== PRKAR2A (Uncharacterized protein) in Gallus gallus ==

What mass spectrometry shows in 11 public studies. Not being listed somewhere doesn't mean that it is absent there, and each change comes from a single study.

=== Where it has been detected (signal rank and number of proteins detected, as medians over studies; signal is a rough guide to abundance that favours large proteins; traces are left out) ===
- midbrain | rank 900 of 5800 (1 study)
- chondrogenic micromass culture | rank 920 of 5900 (1 study)
- brain | rank 990 of 6300 (1 study)
- breast muscle | rank 540 of 1300 (1 study)
- bursa of Fabricius (Gallus gallus with Reticuloendotheliosis virus) | rank 1700 of 5600 (1 study)
- liver | rank 1400 of 3300 (2 studies, 790 to 2100)
- embryonic fibroblasts | rank 1300 of 2300 (1 study)
- DT40 cells | rank 2100 of 5100 (2 studies, 1300 to 2800)

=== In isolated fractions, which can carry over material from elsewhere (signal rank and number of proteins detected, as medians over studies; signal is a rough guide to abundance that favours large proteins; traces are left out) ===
- pectoralis major muscle, sarcoplasmic reticulum | rank 100 of 1700 (1 study)

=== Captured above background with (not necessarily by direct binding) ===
- anti-GFP pull-down of PCM1-GFP vs IgG control pull-down [pull-downs of centriolar satellites from sucrose gradient fractions of chicken DT40 cells expressing PCM1-GFP]: quantified only in anti-GFP PCM1 (n=5)
- anti-GFP pull-down of PCM1-GFP vs IgG control pull-down, in STIL knockout cells [pull-downs of centriolar satellites from sucrose gradient fractions of chicken STIL knockout DT40 cells expressing PCM1-GFP]: quantified only in anti-GFP PCM1 (n=4)
- anti-GFP pull-down of PCM1-GFP vs IgG control pull-down, in CEP152 knockout cells [pull-downs of centriolar satellites from sucrose gradient fractions of chicken CEP152 knockout DT40 cells expressing PCM1-GFP]: quantified only in anti-GFP PCM1 (n=3)